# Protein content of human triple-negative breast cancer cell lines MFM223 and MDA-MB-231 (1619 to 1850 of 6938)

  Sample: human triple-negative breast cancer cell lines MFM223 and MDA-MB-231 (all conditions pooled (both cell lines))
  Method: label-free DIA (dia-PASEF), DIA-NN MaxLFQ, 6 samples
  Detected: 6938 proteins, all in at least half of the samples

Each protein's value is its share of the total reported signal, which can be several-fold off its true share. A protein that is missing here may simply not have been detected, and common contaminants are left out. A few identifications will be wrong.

1619. Vacuolar protein sorting-associated protein 4A (VPS4A) [Q9UN37]  81 ppm
1620. Sorting nexin-27 (SNX27) [Q96L92]  81 ppm
1621. Transforming acidic coiled-coil-containing protein 2 (TACC2) [O95359]  80 ppm
1622. Large subunit GTPase 1 homolog (LSG1) [Q9H089]  80 ppm
1623. NADH-ubiquinone oxidoreductase 75 kDa subunit, mitochondrial (NDUFS1) [P28331]  80 ppm
1624. UDP-glucose:glycoprotein glucosyltransferase 1 (UGGT1) [Q9NYU2]  80 ppm
1625. Mitochondrial antiviral-signaling protein (MAVS) [Q7Z434]  80 ppm
1626. Ran-binding protein 3 (RANBP3) [Q9H6Z4]  80 ppm
1627. Proline-, glutamic acid- and leucine-rich protein 1 (PELP1) [Q8IZL8]  80 ppm
1628. Kinesin-like protein KIFC1 (KIFC1) [Q9BW19]  80 ppm
1629. AP-3 complex subunit delta-1 (AP3D1) [O14617]  80 ppm
1630. Negative elongation factor B (NELFB) [Q8WX92]  80 ppm
1631. Epidermal growth factor receptor substrate 15-like 1 (EPS15L1) [Q9UBC2]  80 ppm
1632. Melanophilin (MLPH) [Q9BV36]  80 ppm
1633. Zinc finger CCCH-type antiviral protein 1 (ZC3HAV1) [Q7Z2W4]  80 ppm
1634. Deoxycytidylate deaminase (DCTD) [P32321]  80 ppm
1635. Oxidized purine nucleoside triphosphate hydrolase (NUDT1) [P36639]  80 ppm
1636. Plakophilin-3 (PKP3) [Q9Y446]  80 ppm
1637. Double-stranded RNA-specific adenosine deaminase (ADAR) [P55265]  80 ppm
1638. Translocation protein SEC63 homolog (SEC63) [Q9UGP8]  80 ppm
1639. Cytoplasmic aconitate hydratase (ACO1) [P21399]  80 ppm
1640. Dystonin (DST) [Q03001]  80 ppm
1641. Cysteine and histidine-rich domain-containing protein 1 (CHORDC1) [Q9UHD1]  80 ppm
1642. ADP-ribosylation factor-like protein 3 (ARL3) [P36405]  79 ppm
1643. GPI-anchor transamidase component PIGU (PIGU) [Q9H490]  79 ppm
1644. Transcription initiation factor TFIID subunit 6 (TAF6) [P49848]  79 ppm
1645. Probable ATP-dependent RNA helicase DDX27 (DDX27) [Q96GQ7]  79 ppm
1646. Proteasome assembly chaperone 1 (PSMG1) [O95456]  79 ppm
1647. Heat shock 70 kDa protein 14 (HSPA14) [Q0VDF9]  79 ppm
1648. Survival motor neuron protein (SMN1) [Q16637]  79 ppm
1649. Probable E3 ubiquitin-protein ligase HERC4 (HERC4) [Q5GLZ8]  79 ppm
1650. Na(+)/H(+) exchange regulatory cofactor NHE-RF2 (NHERF2) [Q15599]  79 ppm
1651. Tubulin beta-2A chain (TUBB2A) [Q13885]  79 ppm
1652. Targeting protein for Xklp2 (TPX2) [Q9ULW0]  79 ppm
1653. NADH dehydrogenase [ubiquinone] 1 alpha subcomplex assembly factor 2 (NDUFAF2) [Q8N183]  79 ppm
1654. THO complex subunit 1 (THOC1) [Q96FV9]  79 ppm
1655. Small ribosomal subunit protein mS26 (MRPS26) [Q9BYN8]  78 ppm
1656. Leucine-rich repeat flightless-interacting protein 1 (LRRFIP1) [Q32MZ4]  78 ppm
1657. Cyclin-dependent kinase 11B (CDK11B) [P21127]  78 ppm
1658. Peroxidasin homolog (PXDN) [Q92626]  78 ppm
1659. Cingulin (CGN) [Q9P2M7]  78 ppm
1660. Zinc finger CCCH domain-containing protein 14 (ZC3H14) [Q6PJT7]  78 ppm
1661. Complement decay-accelerating factor (CD55) [P08174]  78 ppm
1662. Anillin (ANLN) [Q9NQW6]  78 ppm
1663. Golgi-specific brefeldin A-resistance guanine nucleotide exchange factor 1 (GBF1) [Q92538]  78 ppm
1664. Bifunctional 3'-phosphoadenosine 5'-phosphosulfate synthase 1 (PAPSS1) [O43252]  78 ppm
1665. Nucleobindin-2 (NUCB2) [P80303]  78 ppm
1666. Integrin alpha-5 (ITGA5) [P08648]  78 ppm
1667. Nucleoporin NUP35 (NUP35) [Q8NFH5]  78 ppm
1668. Exosome RNA helicase MTR4 (MTREX) [P42285]  78 ppm
1669. Serine/threonine-protein phosphatase 4 regulatory subunit 3A (PPP4R3A) [Q6IN85]  78 ppm
1670. Xaa-Pro dipeptidase (PEPD) [P12955]  78 ppm
1671. Translin (TSN) [Q15631]  78 ppm
1672. Exportin-T (XPOT) [O43592]  78 ppm
1673. Superoxide dismutase [Cu-Zn] (SOD1) [P00441]  77 ppm
1674. Ornithine aminotransferase, mitochondrial (OAT) [P04181]  77 ppm
1675. Nck-associated protein 1 (NCKAP1) [Q9Y2A7]  77 ppm
1676. Ubiquitin-like protein 4A (UBL4A) [P11441]  77 ppm
1677. PSME3-interacting protein (PSME3IP1) [Q9GZU8]  77 ppm
1678. Tyrosine-protein phosphatase non-receptor type 11 (PTPN11) [Q06124]  77 ppm
1679. Small ribosomal subunit protein mS23 (MRPS23) [Q9Y3D9]  77 ppm
1680. Geranylgeranyl transferase type-2 subunit beta (RABGGTB) [P53611]  77 ppm
1681. Zinc finger CCCH domain-containing protein 11A (ZC3H11A) [O75152]  77 ppm
1682. Squalene synthase (FDFT1) [P37268]  77 ppm
1683. Mitotic interactor and substrate of PLK1 (MISP) [Q8IVT2]  77 ppm
1684. Protein phosphatase 1A (PPM1A) [P35813]  77 ppm
1685. Plasma membrane ascorbate-dependent reductase CYBRD1 (CYBRD1) [Q53TN4]  77 ppm
1686. BH3-interacting domain death agonist (BID) [P55957]  77 ppm
1687. Cleavage stimulation factor subunit 2 (CSTF2) [P33240]  77 ppm
1688. Enoyl-CoA delta isomerase 1, mitochondrial (ECI1) [P42126]  76 ppm
1689. Barrier-to-autointegration factor (BANF1) [O75531]  76 ppm
1690. Peripheral plasma membrane protein CASK (CASK) [O14936]  76 ppm
1691. WD repeat and HMG-box DNA-binding protein 1 (WDHD1) [O75717]  76 ppm
1692. Peroxisomal biogenesis factor 19 (PEX19) [P40855]  76 ppm
1693. Ubiquitin-conjugating enzyme E2 R2 (UBE2R2) [Q712K3]  76 ppm
1694. Putative phospholipase B-like 2 (PLBD2) [Q8NHP8]  76 ppm
1695. Nuclear speckle splicing regulatory protein 1 (NSRP1) [Q9H0G5]  76 ppm
1696. Cleavage and polyadenylation specificity factor subunit 5 (NUDT21) [O43809]  76 ppm
1697. Exosome complex component RRP45 (EXOSC9) [Q06265]  76 ppm
1698. Serine/arginine-rich splicing factor 3 (SRSF3) [P84103]  76 ppm
1699. THO complex subunit 3 (THOC3) [Q96J01]  76 ppm
1700. Scaffold protein ILK (ILK) [Q13418]  76 ppm
1701. Gamma-taxilin (TXLNG) [Q9NUQ3]  76 ppm
1702. Pre-mRNA-splicing factor ATP-dependent RNA helicase DHX16 (DHX16) [O60231]  76 ppm
1703. Transmembrane and ubiquitin-like domain-containing protein 1 (TMUB1) [Q9BVT8]  76 ppm
1704. La-related protein 4B (LARP4B) [Q92615]  76 ppm
1705. Enoyl-CoA delta isomerase 2 (ECI2) [O75521]  76 ppm
1706. F-box only protein 7 (FBXO7) [Q9Y3I1]  76 ppm
1707. Kinesin-like protein KIF11 (KIF11) [P52732]  76 ppm
1708. Serine/threonine-protein kinase PRP4 homolog (PRP4K) [Q13523]  75 ppm
1709. PITH domain-containing protein 1 (PITHD1) [Q9GZP4]  75 ppm
1710. Plasma membrane calcium-transporting ATPase 1 (ATP2B1) [P20020]  75 ppm
1711. Junction plakoglobin (JUP) [P14923]  75 ppm
1712. Cell cycle control protein 50A (TMEM30A) [Q9NV96]  75 ppm
1713. Prostaglandin reductase 2 (PTGR2) [Q8N8N7]  75 ppm
1714. Cyclin-dependent kinase 5 (CDK5) [Q00535]  75 ppm
1715. Nuclear pore complex protein Nup85 (NUP85) [Q9BW27]  75 ppm
1716. Ras-related protein Rab-5B (RAB5B) [P61020]  75 ppm
1717. Malectin (MLEC) [Q14165]  75 ppm
1718. Sorbitol dehydrogenase (SORD) [Q00796]  75 ppm
1719. Methionine synthase reductase (MTRR) [Q9UBK8]  75 ppm
1720. Dual specificity protein phosphatase 3 (DUSP3) [P51452]  75 ppm
1721. WASH complex subunit 5 (WASHC5) [Q12768]  75 ppm
1722. RNA polymerase-associated protein LEO1 (LEO1) [Q8WVC0]  75 ppm
1723. Nardilysin (NRDC) [O43847]  75 ppm
1724. Cdc42-interacting protein 4 (TRIP10) [Q15642]  75 ppm
1725. Persulfide dioxygenase ETHE1, mitochondrial (ETHE1) [O95571]  74 ppm
1726. DNA excision repair protein ERCC-6-like (ERCC6L) [Q2NKX8]  74 ppm
1727. Cytokine-like nuclear factor N-PAC (GLYR1) [Q49A26]  74 ppm
1728. Phosphorylase b kinase gamma catalytic chain, liver/testis isoform (PHKG2) [P15735]  74 ppm
1729. Ras-related GTP-binding protein A (RRAGA) [Q7L523]  74 ppm
1730. HEAT repeat-containing protein 1 (HEATR1) [Q9H583]  74 ppm
1731. Protein numb homolog (NUMB) [P49757]  74 ppm
1732. Mortality factor 4-like protein 2 (MORF4L2) [Q15014]  74 ppm
1733. Transducin beta-like protein 2 (TBL2) [Q9Y4P3]  74 ppm
1734. pre-rRNA 2'-O-ribose RNA methyltransferase FTSJ3 (FTSJ3) [Q8IY81]  74 ppm
1735. Pre-rRNA-processing protein TSR2 homolog (TSR2) [Q969E8]  74 ppm
1736. DNA-directed RNA polymerase II subunit RPB2 (POLR2B) [P30876]  74 ppm
1737. Lipopolysaccharide-responsive and beige-like anchor protein (LRBA) [P50851]  74 ppm
1738. Exocyst complex component 4 (EXOC4) [Q96A65]  74 ppm
1739. Gephyrin (GPHN) [Q9NQX3]  74 ppm
1740. Catenin beta-1 (CTNNB1) [P35222]  74 ppm
1741. NEDD8-activating enzyme E1 catalytic subunit (UBA3) [Q8TBC4]  74 ppm
1742. Regulation of nuclear pre-mRNA domain-containing protein 1B (RPRD1B) [Q9NQG5]  74 ppm
1743. Oxaloacetate tautomerase FAHD2A, mitochondrial (FAHD2A) [Q96GK7]  74 ppm
1744. Large ribosomal subunit protein mL49 (MRPL49) [Q13405]  74 ppm
1745. E3 ubiquitin-protein ligase SMURF2 (SMURF2) [Q9HAU4]  74 ppm
1746. Pre-mRNA-processing factor 40 homolog A (PRPF40A) [O75400]  74 ppm
1747. Dynactin subunit 1 (DCTN1) [Q14203]  74 ppm
1748. Dolichyl-phosphate beta-glucosyltransferase (ALG5) [Q9Y673]  74 ppm
1749. RNA polymerase-associated protein RTF1 homolog (RTF1) [Q92541]  74 ppm
1750. LEM domain-containing protein 2 (LEMD2) [Q8NC56]  74 ppm
1751. Metalloproteinase inhibitor 1 (TIMP1) [P01033]  73 ppm
1752. V-type proton ATPase 116 kDa subunit a 1 (ATP6V0A1) [Q93050]  73 ppm
1753. Gem-associated protein 5 (GEMIN5) [Q8TEQ6]  73 ppm
1754. Ubiquinol-cytochrome c reductase complex assembly factor 1 (UQCC1) [Q9NVA1]  73 ppm
1755. Negative elongation factor E (NELFE) [P18615]  73 ppm
1756. Ubiquitin-conjugating enzyme E2 A (UBE2A) [P49459]  73 ppm
1757. Protein disulfide-isomerase A5 (PDIA5) [Q14554]  73 ppm
1758. Peptidyl-prolyl cis-trans isomerase FKBP5 (FKBP5) [Q13451]  73 ppm
1759. Splicing factor 3A subunit 3 (SF3A3) [Q12874]  73 ppm
1760. Ras-related protein Rab-22A (RAB22A) [Q9UL26]  73 ppm
1761. Disintegrin and metalloproteinase domain-containing protein 9 (ADAM9) [Q13443]  73 ppm
1762. cAMP-dependent protein kinase catalytic subunit beta (PRKACB) [P22694]  73 ppm
1763. Golgi to ER traffic protein 4 homolog (GET4) [Q7L5D6]  73 ppm
1764. Probable ATP-dependent RNA helicase DDX49 (DDX49) [Q9Y6V7]  73 ppm
1765. Methionine aminopeptidase 2 (METAP2) [P50579]  73 ppm
1766. Signal transducer and activator of transcription 3 (STAT3) [P40763]  73 ppm
1767. MOB kinase activator 1A (MOB1A) [Q9H8S9]  72 ppm
1768. Rab-like protein 6 (RABL6) [Q3YEC7]  72 ppm
1769. Large ribosomal subunit protein uL29m (MRPL47) [Q9HD33]  72 ppm
1770. U3 small nucleolar RNA-interacting protein 2 (RRP9) [O43818]  72 ppm
1771. Splicing factor 3B subunit 6 (SF3B6) [Q9Y3B4]  72 ppm
1772. Nuclear pore glycoprotein p62 (NUP62) [P37198]  72 ppm
1773. Glutaryl-CoA dehydrogenase, mitochondrial (GCDH) [Q92947]  72 ppm
1774. Ceramide synthase 2 (CERS2) [Q96G23]  72 ppm
1775. Tyrosine-protein kinase BAZ1B (BAZ1B) [Q9UIG0]  72 ppm
1776. Ubiquitin-protein ligase E3A (UBE3A) [Q05086]  72 ppm
1777. Serine/threonine-protein kinase PAK 1 (PAK1) [Q13153]  72 ppm
1778. Thymidylate synthase (TYMS) [P04818]  72 ppm
1779. Nitric oxide synthase-interacting protein (NOSIP) [Q9Y314]  72 ppm
1780. Heat shock protein beta-8 (HSPB8) [Q9UJY1]  72 ppm
1781. Sickle tail protein homolog (KIAA1217) [Q5T5P2]  72 ppm
1782. RAB7A-interacting MON1-CCZ1 complex subunit 1 (RIMOC1) [A6NDU8]  72 ppm
1783. Golgi pH regulator A (GPR89A/GPR89B) [B7ZAQ6]  72 ppm
1784. FMR1-interacting protein NUFIP2 (NUFIP2) [Q7Z417]  72 ppm
1785. Ribosome biogenesis protein BOP1 (BOP1) [Q14137]  72 ppm
1786. Translation initiation factor eIF2B subunit gamma (EIF2B3) [Q9NR50]  72 ppm
1787. Kinesin light chain 2 (KLC2) [Q9H0B6]  72 ppm
1788. N-terminal kinase-like protein (SCYL1) [Q96KG9]  72 ppm
1789. Cytochrome b-c1 complex subunit 6, mitochondrial (UQCRH) [P07919]  72 ppm
1790. Nuclear pore complex protein Nup155 (NUP155) [O75694]  72 ppm
1791. Ribosomal RNA processing protein 1 homolog A (RRP1) [P56182]  72 ppm
1792. Casein kinase II subunit beta (CSNK2B) [P67870]  72 ppm
1793. Protein LZIC (LZIC) [Q8WZA0]  71 ppm
1794. Chaperone Ric-8A (RIC8A) [Q9NPQ8]  71 ppm
1795. Caldesmon (CALD1) [Q05682]  71 ppm, detected in 4 of 6
1796. Protein DENND6A (DENND6A) [Q8IWF6]  71 ppm
1797. Mediator of RNA polymerase II transcription subunit 24 (MED24) [O75448]  71 ppm
1798. Protein CIP2A (CIP2A) [Q8TCG1]  71 ppm
1799. Dihydrolipoyllysine-residue succinyltransferase component of 2-oxoglutarate dehydrogenase complex, mitochondrial (DLST) [P36957]  71 ppm
1800. S-adenosylhomocysteine hydrolase-like protein 1 (AHCYL1) [O43865]  71 ppm
1801. Peptidyl-prolyl cis-trans isomerase D (PPID) [Q08752]  71 ppm
1802. Inverted formin-2 (INF2) [Q27J81]  71 ppm
1803. Lipase maturation factor 2 (LMF2) [Q9BU23]  71 ppm
1804. Transmembrane protein 106B (TMEM106B) [Q9NUM4]  71 ppm
1805. NADH dehydrogenase [ubiquinone] 1 beta subcomplex subunit 9 (NDUFB9) [Q9Y6M9]  71 ppm
1806. RRP15-like protein (RRP15) [Q9Y3B9]  71 ppm
1807. Helicase SRCAP (SRCAP) [Q6ZRS2]  70 ppm
1808. Protein phosphatase 1 regulatory subunit 14B (PPP1R14B) [Q96C90]  70 ppm
1809. RNA polymerase-associated protein CTR9 homolog (CTR9) [Q6PD62]  70 ppm
1810. Negative elongation factor A (NELFA) [Q9H3P2]  70 ppm
1811. Chitobiosyldiphosphodolichol beta-mannosyltransferase (ALG1) [Q9BT22]  70 ppm
1812. Guanine nucleotide-binding protein G(I)/G(S)/G(O) subunit gamma-12 (GNG12) [Q9UBI6]  70 ppm
1813. Tyrosine-protein kinase receptor UFO (AXL) [P30530]  70 ppm, detected in 3 of 6
1814. Striatin (STRN) [O43815]  70 ppm
1815. Ubiquitin recognition factor in ER-associated degradation protein 1 (UFD1) [Q92890]  70 ppm
1816. Lysocardiolipin acyltransferase 1 (LCLAT1) [Q6UWP7]  70 ppm
1817. Ubiquitin-conjugating enzyme E2 Z (UBE2Z) [Q9H832]  70 ppm
1818. Splicing factor 1 (SF1) [Q15637]  70 ppm
1819. Epsin-2 (EPN2) [O95208]  70 ppm
1820. Golgin subfamily B member 1 (GOLGB1) [Q14789]  70 ppm
1821. Mannose-P-dolichol utilization defect 1 protein (MPDU1) [O75352]  70 ppm
1822. Ataxin-2-like protein (ATXN2L) [Q8WWM7]  70 ppm
1823. Hydroxyacylglutathione hydrolase, mitochondrial (HAGH) [Q16775]  70 ppm
1824. Small glutamine-rich tetratricopeptide repeat-containing protein alpha (SGTA) [O43765]  70 ppm
1825. Enoyl-[acyl-carrier-protein] reductase, mitochondrial (MECR) [Q9BV79]  70 ppm
1826. Guanine nucleotide-binding protein-like 1 (GNL1) [P36915]  70 ppm
1827. Phosphomannomutase 2 (PMM2) [O15305]  70 ppm
1828. Alpha-mannosidase 2 (MAN2A1) [Q16706]  70 ppm
1829. D-aminoacyl-tRNA deacylase 1 (DTD1) [Q8TEA8]  70 ppm
1830. Mitochondrial import inner membrane translocase subunit TIM14 (DNAJC19) [Q96DA6]  70 ppm
1831. E3 ubiquitin-protein ligase CHIP (STUB1) [Q9UNE7]  70 ppm
1832. Twinfilin-2 (TWF2) [Q6IBS0]  70 ppm
1833. Guanylate-binding protein 1 (GBP1) [P32455]  69 ppm, detected in 3 of 6
1834. Protein DDI1 homolog 2 (DDI2) [Q5TDH0]  69 ppm
1835. Serine/threonine-protein kinase MARK2 (MARK2) [Q7KZI7]  69 ppm
1836. Zinc finger Ran-binding domain-containing protein 2 (ZRANB2) [O95218]  69 ppm
1837. Zinc finger protein 638 (ZNF638) [Q14966]  69 ppm
1838. Cell growth-regulating nucleolar protein (LYAR) [Q9NX58]  69 ppm
1839. Golgi-associated PDZ and coiled-coil motif-containing protein (GOPC) [Q9HD26]  69 ppm
1840. Peptidyl-prolyl cis-trans isomerase H (PPIH) [O43447]  69 ppm
1841. Glycylpeptide N-tetradecanoyltransferase 1 (NMT1) [P30419]  69 ppm
1842. E3 ubiquitin-protein ligase NEDD4-like (NEDD4L) [Q96PU5]  69 ppm
1843. Nuclear pore membrane glycoprotein 210 (NUP210) [Q8TEM1]  69 ppm
1844. Palladin (PALLD) [Q8WX93]  69 ppm
1845. tRNA (guanine(6)-N(2))-methyltransferase THUMP3 (THUMPD3) [Q9BV44]  69 ppm
1846. Bis(5'-nucleosyl)-tetraphosphatase [asymmetrical] (NUDT2) [P50583]  69 ppm
1847. Bcl-2 homologous antagonist/killer (BAK1) [Q16611]  69 ppm
1848. Superkiller complex protein 8 (SKIC8) [Q9GZS3]  69 ppm
1849. Lysophosphatidylcholine acyltransferase 1 (LPCAT1) [Q8NF37]  69 ppm
1850. Probable ATP-dependent RNA helicase DDX20 (DDX20) [Q9UHI6]  69 ppm